## DNA polymerase III PolC-type (polC), Bacillus subtilis [P13267]

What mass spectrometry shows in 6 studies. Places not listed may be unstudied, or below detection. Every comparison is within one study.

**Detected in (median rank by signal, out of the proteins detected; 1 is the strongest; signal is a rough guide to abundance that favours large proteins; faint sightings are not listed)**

• cultured cells | #670 of 1700 (5 studies, 360 to 840)
• pellicle biofilm | #920 of 2500 (1 study)

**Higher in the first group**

• Bacillus subtilis 168 cells grown in LB | ymcA deletion vs wild type, late exponential phase | 1.6x (n=4)

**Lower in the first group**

• Bacillus subtilis PY79 wild-type cells | 3% ethanol (60 min) vs untreated | 1.5x (n=3)
• Bacillus subtilis PY79 cells with clean deletion of rsbRA-rsbS and all other stressosome components | 3% ethanol (60 min) vs untreated, in stressosome deletion strain | 1.6x (n=3)
• Bacillus subtilis PY79 cells with stop codons in rsbRA and rsbS and deletion of other stressosome components | 3% ethanol (60 min) vs untreated, in rsbRA/rsbS stop-codon strain | 1.8x (n=3)